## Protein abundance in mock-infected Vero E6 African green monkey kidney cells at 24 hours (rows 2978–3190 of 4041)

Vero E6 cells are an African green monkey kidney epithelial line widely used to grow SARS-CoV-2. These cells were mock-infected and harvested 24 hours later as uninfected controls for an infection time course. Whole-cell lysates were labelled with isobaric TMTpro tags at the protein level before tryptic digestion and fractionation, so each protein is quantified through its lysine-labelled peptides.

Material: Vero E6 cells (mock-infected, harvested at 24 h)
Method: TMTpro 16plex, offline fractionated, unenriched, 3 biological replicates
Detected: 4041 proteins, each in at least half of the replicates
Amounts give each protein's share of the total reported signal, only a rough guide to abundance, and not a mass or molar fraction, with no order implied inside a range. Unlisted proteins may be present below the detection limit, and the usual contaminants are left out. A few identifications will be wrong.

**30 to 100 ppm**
A0A0D9QXF7 (Proteasome subunit alpha type); A0A0D9R3G2 (Reticulon); A0A0D9R6J8 (Uncharacterized protein); A0A0D9R8S9 (Protein phosphatase 1 regulatory inhibitor subunit 2); A0A0D9RDU1 (Alsin Rho guanine nucleotide exchange factor ALS2); A0A0D9RGK7 (Profilin); A0A0D9RKW2 (High mobility group protein B3); A0A0D9RL54 (MICOS complex subunit); A0A0D9RMA0 (Uncharacterized protein); A0A0D9RQE4 (Neuronal calcium sensor 1); A0A0D9RYW0 (GPALPP motifs-containing protein 1); A0A0D9SBZ2 (Mitochondrial import inner membrane translocase subunit TIM17); ABT1 (Activator of basal transcription 1) [A0A0D9R6G7]; ACAP2 (ArfGAP with coiled-coil, ankyrin repeat and PH domains 2) [A0A0D9R8T7]; ALDH1A2 (Aldehyde dehydrogenase 1 family member A2) [A0A0D9RHQ6]; ANAPC1 (Anaphase promoting complex subunit 1) [A0A0D9RWC9]; APPL2 (Adaptor protein, phosphotyrosine interacting with PH domain and leucine zipper 2) [A0A0D9S2I0]; ARHGAP5 (Rho GTPase activating protein 5) [A0A0D9RT13]; ASCC3 (Activating signal cointegrator 1 complex subunit 3) [A0A0D9RQA2]; ATG2B (Autophagy related 2B) [A0A0D9RDU8]; ATL2 (Atlastin GTPase 2) [A0A0D9RIL0]; ATP5PF (ATP synthase-coupling factor 6, mitochondrial) [A0A0D9R9G2].
ATRN (Attractin) [A0A0D9RL75]; B3GLCT (Beta 3-glucosyltransferase) [A0A0D9RZC2]; BAD (BCL2 associated agonist of cell death) [A0A0D9R491]; BDH1 (3-hydroxybutyrate dehydrogenase 1) [A0A0D9R8R9]; BLTP2 (Bridge-like lipid transfer protein family member 2) [A0A0D9R4E1]; BMP1 (Metalloendopeptidase) [A0A0D9RVG0]; BRAP (BRCA1 associated protein) [A0A0D9S3M4]; BRI3BP (BRI3 binding protein) [A0A0D9S5C6]; CCDC8 (Coiled-coil domain containing 8) [A0A0D9SE39]; CCM2 (CCM2 scaffold protein) [A0A0D9RT55]; CCNYL1 (Cyclin Y like 1) [A0A0D9RCH8]; CEP55 (Centrosomal protein 55) [A0A0D9R1U4]; CFL2 (Cofilin 2) [A0A0D9RSY4]; CHAC2 (Gamma-glutamylcyclotransferase) [A0A0D9RMV6]; CMAS (Cytidine monophosphate N-acetylneuraminic acid synthetase) [A0A0D9R6D5]; CRELD2 (Cysteine rich with EGF like domains 2) [A0A0D9QYJ2]; CTSL (Cathepsin L) [A0A0D9R4W3]; CUEDC2 (CUE domain containing 2) [A0A0D9QZF6]; CWC27 (CWC27 spliceosome associated cyclophilin) [A0A0D9RTV6]; CYTH1 (Cytohesin 1) [A0A0D9S481]; CYTH3 (Cytohesin 3) [A0A0D9RYP9]; DAZAP1 (DAZ associated protein 1) [A0A0D9RI73].
DCTN3 (Dynactin subunit 3) [A0A0D9RCN6]; DHRS7B (Dehydrogenase/reductase 7B) [A0A0D9R5Q7]; DHX32 (DEAH-box helicase 32 (putative)) [A0A0D9QWT7]; DHX33 (DEAH-box helicase 33) [A0A0D9RJX3]; DHX34 (DExH-box helicase 34) [A0A0D9S2J8]; DNAJC6 (DnaJ heat shock protein family (Hsp40) member C6) [A0A0D9S726]; DUSP11 (Dual specificity phosphatase 11) [A0A0D9RSI6]; DUSP3 (Dual specificity protein phosphatase) [A0A0D9S155]; EEPD1 (Endonuclease/exonuclease/phosphatase family domain containing 1) [A0A0D9RR75]; EHBP1L1 (EH domain binding protein 1 like 1) [A0A0D9R681]; ELMO2 (Engulfment and cell motility 2) [A0A0D9RQJ4]; EMC3 (ER membrane protein complex subunit 3) [A0A0D9RD76]; ENG (Endoglin) [A0A0D9RN07]; EPG5 (Ectopic P-granules autophagy protein 5 homolog) [A0A0D9RZE1]; ERBIN (Erbb2 interacting protein) [A0A0D9RTQ8]; ERCC3 (ERCC excision repair 3, TFIIH core complex helicase subunit) [A0A0D9RW87]; ERI1 (Exoribonuclease 1) [A0A0D9RWC8]; FANCD2 (FA complementation group D2) [A0A0D9RCM4]; FBF1 (Fas binding factor 1) [A0A0D9QY20]; FBXO11 (F-box protein 11) [A0A0D9RMB9]; FBXO3 (F-box protein 3) [A0A0D9QZ90]; FER (Tyrosine-protein kinase) [A0A0D9RRH1].
FKBP9 (Peptidylprolyl isomerase) [A0A0D9RQS4]; FNDC3B (Fibronectin type III domain containing 3B) [A0A0D9RK34]; FXN (Frataxin) [A0A0D9R7X8]; GALNT12 (Polypeptide N-acetylgalactosaminyltransferase) [A0A0D9RF80]; GCA (Grancalcin) [A0A0D9RSR2]; GLO1 (Lactoylglutathione lyase) [A0A0D9RDZ4]; GNA13 (G protein subunit alpha 13) [A0A0D9QVL0]; GNAI1 (G protein subunit alpha i1) [A0A0D9RHH6]; GPR107 (G protein-coupled receptor 107) [A0A0D9RQD8]; GPRASP2 (G protein-coupled receptor associated sorting protein 2) [A0A0D9RB13]; GRK6 (G protein-coupled receptor kinase) [A0A0D9R8V9]; H2AFY2 (Core histone macro-H2A) [A0A0D9R7A8]; HAUS1 (HAUS augmin like complex subunit 1) [A0A0D9RZE9]; HDGFL1 (HDGF like 1) [A0A0D9SCM5]; HDGFL3 (HDGF like 3) [A0A0D9RXJ7]; HDHD3 (Haloacid dehalogenase like hydrolase domain containing 3) [A0A0D9S9J1]; HJURP (Holliday junction recognition protein) [A0A0D9R1T9]; HRAS (HRas proto-oncogene, GTPase) [A0A0D9RF63]; HSD17B4 (Hydroxysteroid 17-beta dehydrogenase 4) [A0A0D9RQ88]; INTS8 (Integrator complex subunit 8) [A0A0D9RJC6]; IRAK1 (Interleukin 1 receptor associated kinase 1) [A0A0D9R3A0]; ISYNA1 (Inositol-3-phosphate synthase 1) [A0A0D9QZ71].
ITPRIP (Inositol 1,4,5-trisphosphate receptor interacting protein) [A0A0D9SAV4]; KATNAL1 (Multifunctional fusion protein) [A0A0D9RZD9]; KCTD5 (Potassium channel tetramerization domain containing 5) [A0A0D9RDJ4]; KDM1A (Lysine-specific histone demethylase) [A0A0D9S899]; KDM2A (Lysine demethylase 2A) [A0A0D9R7Z1]; KDM5C (Lysine demethylase 5C) [A0A0D9RJH7]; KEAP1 (Kelch like ECH associated protein 1) [A0A0D9R445]; KIAA1143 (KIAA1143) [A0A0D9RVL2]; KIF20A (Kinesin-like protein) [A0A0D9RL98]; KLC4 (Kinesin light chain 4) [A0A0D9RGR5]; KLHL42 (Kelch like family member 42) [A0A0D9R5E8]; KMT2A (Histone-lysine N-methyltransferase) [A0A0D9S3M1]; KNTC1 (Kinetochore associated 1) [A0A0D9S4Z7]; LCMT1 (Leucine carboxyl methyltransferase 1) [A0A0D9R2D1]; LIN7A (Protein lin-7 homolog) [A0A0D9QV61]; LIN9 (Lin-9 DREAM MuvB core complex component) [A0A0D9RUX5]; MAIP1 (Matrix AAA peptidase interacting protein 1) [A0A0D9RG03]; MAP2K3 (Mitogen-activated protein kinase kinase 3) [A0A0D9R5N3]; MARK1 (Non-specific serine/threonine protein kinase) [A0A0D9RTJ5]; MASTL (Microtubule associated serine/threonine kinase like) [A0A0D9RHA2]; MCAM (Melanoma cell adhesion molecule) [A0A0D9S3V0]; MEA1 (Male-enhanced antigen 1) [A0A0D9RGI8].
METTL14 (Methyltransferase like 14) [A0A0D9QUU3]; MRPL48 (Mitochondrial ribosomal protein L48) [A0A0D9QVM9]; MRPL57 (Mitochondrial ribosomal protein L57) [A0A0D9RZW5]; MRPS30 (Mitochondrial ribosomal protein S30) [A0A0D9RW07]; MTERF4 (Mitochondrial transcription termination factor 4) [A0A0D9R0L6]; MTMR2 (Myotubularin related protein 2) [A0A0D9S1M9]; NACC1 (Nucleus accumbens associated 1) [A0A0D9R2E3]; NAPA (NSF attachment protein alpha) [A0A0D9S2L0]; NAPG (NSF attachment protein gamma) [A0A0D9RY84]; NAT10 (RNA cytidine acetyltransferase) [A0A0D9QZA6]; NCAPH2 (Non-SMC condensin II complex subunit H2) [A0A0D9QXR2]; NFYC (Nuclear transcription factor Y subunit gamma) [A0A0D9S7M3]; NIF3L1 (NIF3-like protein 1) [A0A0D9REM2]; NLE1 (Notchless homolog 1) [A0A0D9R1W1]; NMT2 (Glycylpeptide N-tetradecanoyltransferase) [A0A0D9RKC4]; NOB1 (RNA-binding protein NOB1) [A0A0D9QVX5]; NOL8 (Nucleolar protein 8) [A0A0D9R4G4]; NOP10 (NOP10 ribonucleoprotein) [A0A0D9R436]; NRDC (Nardilysin convertase) [A0A0D9S7A8]; NUP43 (Nucleoporin 43) [A0A0D9RXC8]; NUP88 (Nucleoporin 88) [A0A0D9RK58]; OCLN (Occludin) [A0A0D9RT63].
ODR4 (Odr-4 GPCR localization factor homolog) [A0A0D9RLI1]; OVCA2 (OVCA2 serine hydrolase domain containing) [A0A0D9RMX3]; PAF1 (PAF1 homolog, Paf1/RNA polymerase II complex component) [A0A0D9QV45]; PANK4 (4-phosphopantetheine phosphatase) [A0A0D9S8V4]; PAPOLA (Poly(A) polymerase) [A0A0D9RDP9]; PARD3 (Par-3 family cell polarity regulator) [A0A0D9RG50]; PARN (Poly(A)-specific ribonuclease) [A0A0D9R712]; PATJ (PATJ crumbs cell polarity complex component) [A0A0D9S742]; PCBP1 (Poly(rC) binding protein 1) [A0A0D9SDL0]; PCID2 (PCI domain containing 2) [A0A0D9RXY5]; PDIA5 (Protein disulfide isomerase family A member 5) [A0A0D9R5D8]; PDLIM1 (PDZ and LIM domain 1) [A0A0D9R1H6]; PDLIM5 (PDZ and LIM domain 5) [A0A0D9QVX0]; PDP1 (Pyruvate dehyrogenase phosphatase catalytic subunit 1) [A0A0D9RJZ2]; PET100 (PET100 cytochrome c oxidase chaperone) [A0A0D9R7L0]; PFDN1 (Prefoldin subunit 1) [A0A0D9RKF1]; PFDN2 (Prefoldin subunit 2) [A0A0D9S3H2]; PHKA1 (Phosphorylase b kinase regulatory subunit) [A0A0D9RFB0]; PIGS (Phosphatidylinositol glycan anchor biosynthesis class S) [A0A0D9R4I7]; PITPNM1 (Phosphatidylinositol transfer protein membrane associated 1) [A0A0D9R8I3]; PODXL (Podocalyxin) [A0A0D9RBA3]; POLR2L (RNA polymerase II subunit L) [A0A0D9RDR0].
PPFIA3 (PTPRF interacting protein alpha 3) [A0A0D9S351]; PPP5C (Serine/threonine-protein phosphatase) [A0A0D9S291]; PPP6C (Serine/threonine-protein phosphatase) [A0A0D9RME5]; PPT2 (Palmitoyl-protein thioesterase 2) [A0A0D9RA68]; PRDX1 (Peroxiredoxin 1) [A0A0D9S7F9]; PRPF18 (Pre-mRNA processing factor 18) [A0A0D9RKZ7]; PSMA5 (Proteasome subunit alpha type) [A0A0D9S6J3]; PSMB2 (Proteasome subunit beta) [A0A0D9S7T7]; PTCD2 (Pentatricopeptide repeat domain 2) [A0A0D9RSX0]; PTPN12 (Tyrosine-protein phosphatase non-receptor type 12) [A0A0D9RHB6]; QTRT1 (Queuine tRNA-ribosyltransferase catalytic subunit 1) [A0A0D9R3Q6]; RAB8B (RAB8B, member RAS oncogene family) [A0A0D9RIS4]; RBCK1 (RANBP2-type and C3HC4-type zinc finger containing 1) [A0A0D9RK82]; RDH11 (NADP-retinol dehydrogenase) [A0A0D9RLD9]; RHPN2 (Rhophilin Rho GTPase binding protein 2) [A0A0D9QXJ9]; RPRD1B (Regulation of nuclear pre-mRNA domain containing 1B) [A0A0D9RMP8]; RRM2B (Ribonucleotide reductase regulatory TP53 inducible subunit M2B) [A0A0D9RHS1]; SAAL1 (Serum amyloid A like 1) [A0A0D9QY36]; SDE2 (SDE2 telomere maintenance homolog) [A0A0D9RUW0]; SDR39U1 (Short chain dehydrogenase/reductase family 39U member 1) [A0A0D9RTI0]; SGPL1 (Sphingosine-1-phosphate lyase 1) [A0A0D9R7R1]; SH2B1 (SH2B adaptor protein 1) [A0A0D9R1X1].
SHROOM2 (Shroom family member 2) [A0A0D9RS12]; SLC35B2 (Solute carrier family 35 member B2) [A0A0D9RJ12]; SLC46A1 (Solute carrier family 46 member 1) [A0A0D9R4M4]; SMARCD1 (SWI/SNF related, matrix associated, actin dependent regulator of chromatin, subfamily d, member 1) [A0A0D9R103]; SNX27 (Sorting nexin 27) [A0A0D9S5T1]; SP100 (SP100 nuclear antigen) [A0A0D9R3E2]; SPATA5L1 (Spermatogenesis associated 5 like 1) [A0A0D9RD20]; STAU2 (Staufen double-stranded RNA binding protein 2) [A0A0D9RM49]; STK39 (Serine/threonine kinase 39) [A0A0D9RS41]; STOM (Stomatin) [A0A0D9RLJ0]; STX8 (Syntaxin 8) [A0A0D9RD83]; STXBP5L (Syntaxin binding protein 5 like) [A0A0D9R4B0]; SUPT20H (SPT20 homolog, SAGA complex component) [A0A0D9RZ46]; SVIP (Small VCP interacting protein) [A0A0D9QYQ9]; TAOK3 (TAO kinase 3) [A0A0D9S4E3]; TBC1D14 (TBC1 domain family member 14) [A0A0D9RU38]; TBP (TATA-box binding protein) [A0A0D9RHE6]; TCP11L1 (T-complex 11 like 1) [A0A0D9QZ12]; THBS1 (Thrombospondin 1) [A0A0D9R4I4]; THUMPD3 (THUMP domain containing 3) [A0A0D9RED2]; TIAL1 (TIA1 cytotoxic granule associated RNA binding protein like 1) [A0A0D9QXH3]; TMED5 (Transmembrane p24 trafficking protein 5) [A0A0D9S6R1].
TRMT11 (tRNA methyltransferase 11 homolog) [A0A0D9RUW1]; USP48 (Ubiquitin specific peptidase 48) [A0A0D9S8B3]; VPS35L (VPS35 endosomal protein sorting factor like) [A0A0D9R5Z0]; VPS51 (VPS51 subunit of GARP complex) [A0A0D9R5J4]; WDR19 (WD repeat domain 19) [A0A0D9RWG9]; WDR48 (WD repeat domain 48) [A0A0D9RQB6]; WDR73 (WD repeat domain 73) [A0A0D9RXD6]; XRN1 (5-3 exoribonuclease 1) [A0A0D9RFT3]; YKT6 (YKT6 v-SNARE homolog) [A0A0D9RSU0]; ZBTB21 (Zinc finger and BTB domain containing 21) [A0A0D9SA28]; ZDHHC20 (Palmitoyltransferase) [A0A0D9RZN5]; ZNF143 (Zinc finger protein 143) [A0A0D9QWW6]; ZNF316 (Zinc finger protein 316) [A0A0D9RYM6]; ZNF512B (Zinc finger protein 512B) [A0A0D9RVW1]; ZSWIM8 (Zinc finger SWIM-type containing 8) [A0A0D9R9A6].